Title: Zinc finger protein, putative (PF3D7_0315600) in Plasmodium falciparum [O97271]

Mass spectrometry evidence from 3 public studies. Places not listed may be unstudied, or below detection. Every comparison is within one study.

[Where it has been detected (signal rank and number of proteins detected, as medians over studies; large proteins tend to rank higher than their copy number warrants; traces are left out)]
• gametocytes  rank 320 of 4300 (1 study)
• cultured cells  rank 1800 of 3800 (2 studies, 1500 to 2100)

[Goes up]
• Plasmodium falciparum parasites in cultured human red blood cells, whole cell lysate | GID2 knockout vs wild type | 1.8-fold (n=5)

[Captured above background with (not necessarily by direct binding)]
• streptavidin pull-downs from Plasmodium falciparum 3D7-iGP stage III gametocytes grown in human erythrocytes | SPM3-BirA*-GFP pull-down vs parental control pull-down | 2.3-fold (n=3)